## At3g08840 (D-alanine-D-alanine ligase family), Arabidopsis thaliana [AT3G08840]

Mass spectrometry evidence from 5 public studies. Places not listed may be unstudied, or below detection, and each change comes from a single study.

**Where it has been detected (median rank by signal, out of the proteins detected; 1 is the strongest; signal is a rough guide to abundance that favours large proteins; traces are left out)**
  leaf; no. 2000 of 3700 (1 study)
  seed; no. 3700 of 7800 (1 study)

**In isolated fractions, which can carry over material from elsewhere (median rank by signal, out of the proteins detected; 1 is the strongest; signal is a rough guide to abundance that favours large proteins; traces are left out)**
  seed, polysomes; no. 980 of 6400 (1 study)
  seed, monosomes; no. 1100 of 5900 (1 study)

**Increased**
  Cvi-0 vs Col-0, freshly harvested seeds, monosomal fraction — seeds of Arabidopsis thaliana accession Cvi-0 vs seeds of Arabidopsis thaliana accession Col-0 — 3.7x (n=3)
  nitrogen starvation vs control with nitrogen — Arabidopsis thaliana Col-0 plants — 1.8x (n=4)
  nitrogen starvation vs control with nitrogen, in atg5 knockout — Arabidopsis thaliana plants — 1.6x (n=4)
  nitrogen starvation vs control with nitrogen, in atg7 knockout — Arabidopsis thaliana plants — 2.1x (n=4)
  nitrogen starvation vs control with nitrogen, in atg8 nine-gene mutant — Arabidopsis thaliana plants — 3.4x (n=4)

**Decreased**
  ciaf1-1 mutant vs wild type Col-0 — leaves of mature rosette of Arabidopsis thaliana — 1.4x (n=2)
  imbibed (48 h) vs after-ripened seeds, monosomal fraction — seeds of Arabidopsis thaliana accession Cvi-0 — 3.4x (n=3)